Strep-Tactin pull-down of tagged OTULIN from reconstituted OTULIN-knockout human Jurkat T cells

Jurkat T cells lacking OTULIN, the deubiquitinase that removes linear (Met1-linked) ubiquitin chains, were reconstituted by lentivirus with OTULIN carrying an N-terminal twin-Strep/Flag tag, or with the tag alone. Tagged OTULIN and its associated proteins were captured on Strep-Tactin resin and compared with pull-downs from cells expressing the tag alone.

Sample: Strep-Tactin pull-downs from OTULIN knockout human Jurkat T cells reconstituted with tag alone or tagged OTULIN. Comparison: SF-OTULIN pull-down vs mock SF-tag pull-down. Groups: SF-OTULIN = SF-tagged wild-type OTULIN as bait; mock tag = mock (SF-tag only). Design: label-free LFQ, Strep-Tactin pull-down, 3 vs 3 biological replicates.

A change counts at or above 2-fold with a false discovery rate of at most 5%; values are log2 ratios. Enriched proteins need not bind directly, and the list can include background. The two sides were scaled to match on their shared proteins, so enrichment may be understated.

Of 882 proteins tested, 1 was enriched.

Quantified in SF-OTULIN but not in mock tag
OTULIN: 3/3 replicates.

The OTULIN bait itself passes the enrichment threshold in this comparison, and less abundant or weaker partners may fall below detection. The tag sits at OTULIN's N-terminus, where LUBAC normally binds, and this may interfere with co-capture of LUBAC subunits.